Os02g0217500 Protein CLP1 homolog in Oryza sativa

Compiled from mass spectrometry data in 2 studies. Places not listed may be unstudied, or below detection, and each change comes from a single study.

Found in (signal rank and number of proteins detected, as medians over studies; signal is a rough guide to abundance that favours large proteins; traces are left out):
leaf — #3200 of 7000 (2 studies, 2700 to 3800)
seed — #3800 of 6000 (1 study)

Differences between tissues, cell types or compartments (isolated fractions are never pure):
Oryza sativa | seed vs leaf | 2× lower (n=3)